Metabolite changes in Xa21 transgenic rice inoculated with raxST-deficient Xanthomonas oryzae

Taipei 309 rice carrying the Xa21 immune receptor was inoculated with a PXO99 strain of Xanthomonas oryzae pv. oryzae lacking raxST and compared with mock-inoculated plants of the same line. raxST encodes a bacterial sulfotransferase, and the study describes the deletion strain as able to overcome Xa21-mediated immunity. Metabolites were measured by gas chromatography time-of-flight mass spectrometry.

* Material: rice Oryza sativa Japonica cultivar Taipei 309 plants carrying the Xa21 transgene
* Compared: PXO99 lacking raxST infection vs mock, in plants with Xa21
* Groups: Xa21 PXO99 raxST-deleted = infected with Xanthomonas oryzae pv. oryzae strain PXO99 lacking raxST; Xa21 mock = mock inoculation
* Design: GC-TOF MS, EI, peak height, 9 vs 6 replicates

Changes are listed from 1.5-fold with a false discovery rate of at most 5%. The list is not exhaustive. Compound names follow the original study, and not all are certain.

Of 152 compounds compared, 1 was higher and 6 lower in “Xa21 PXO99 raxST-deleted” than in “Xa21 mock”.

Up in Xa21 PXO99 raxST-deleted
* Pyroglutamic acid [2.9x, 9/9 agree]

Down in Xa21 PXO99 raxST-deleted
* Acetophenone [410x, 9/9 agree]
* 2-Phenylpropanol [17x, 9/9 agree]
* Oxalic acid [13x, 8/9 agree]
* 5-Hydroxynorvaline [8.5x, 9/9 agree]
* Phenol [3.3x, 9/9 agree]
* Capric acid [2.2x, 9/9 agree]

Acetophenone and 2-phenylpropanol drop steeply, much as they do in Xa21 plants inoculated with the parent PXO99 strain, and oxalic acid and 5-hydroxynorvaline also fall. The rise in pyroglutamic acid coincides with glutamine falling to near the detection floor in this group, and because glutamine can cyclize to pyroglutamate during derivatization, the increase may partly be a conversion during sample preparation.